**At2g28790, Pathogenesis-related thaumatin superfamily protein, Arabidopsis thaliana**

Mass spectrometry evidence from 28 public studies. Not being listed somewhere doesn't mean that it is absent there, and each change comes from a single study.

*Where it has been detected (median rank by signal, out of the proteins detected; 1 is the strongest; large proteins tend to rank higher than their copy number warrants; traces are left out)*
* mature pollen [#79 of 3700 (1 study)]
* embryo [#120 of 1900 (1 study)]
* seed [#330 of 7800 (1 study)]
* dry seed [#1000 of 2800 (1 study)]
* rosette [#990 of 2500 (1 study)]
* seedling [#1400 of 3600 (8 studies, middle half 740 to 1800)]
* whole plant [#1600 of 4500 (4 studies, 1300 to 2500)]
* root [#2100 of 6600 (3 studies, 850 to 4500)]
* shoot [#2000 of 3700 (3 studies, 1500 to 3400)]

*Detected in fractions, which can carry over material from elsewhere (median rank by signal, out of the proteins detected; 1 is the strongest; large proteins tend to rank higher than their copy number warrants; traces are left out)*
* root, plasma membrane [#340 of 4800 (1 study)]
* seed, monosomes [#480 of 6300 (1 study)]
* rosette, apoplast [#200 of 820 (1 study)]
* seed, polysomes [#710 of 5300 (1 study)]
* leaf, apoplastic fluid [#390 of 1300 (1 study)]
* inflorescence, nuclei-enriched extract [#770 of 3200 (1 study)]
* leaf, cell wall [#650 of 2300 (1 study)]

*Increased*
* leaves of 5-week-old Arabidopsis thaliana Col-0 plants; 8 h high light vs normal light, in deg1 mutant: 2.6-fold (n=4)
* apoplastic cell wall-associated proteins extracted with CaCl2 from rosettes of Arabidopsis thaliana accession Col-0; cold acclimation vs non-acclimated: 1.9-fold (n=4)
* seeds of Arabidopsis thaliana accession Cvi-0; imbibed (48 h) vs after-ripened seeds, monosomal fraction: 3.8-fold (n=3)

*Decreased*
* roots of 14-day-old Arabidopsis thaliana seedlings grown on MS Gelzan plates; proUBQ10::sfGFP-MfnG (OMY-producing) vs wild type: 1.8-fold (n=3)
* Arabidopsis thaliana plants; carbon starvation vs control with carbon, in atg5 knockout: 5.1-fold (n=4)
* Arabidopsis thaliana plants; carbon starvation vs control with carbon, in atg7 knockout: 2.6-fold (n=4)
* Arabidopsis thaliana plants; carbon starvation vs control with carbon, in atg8 nine-gene mutant: 1.7-fold (n=4)
* Arabidopsis thaliana plants; nitrogen starvation vs control with nitrogen, in atg8 nine-gene mutant: 1.8-fold (n=4)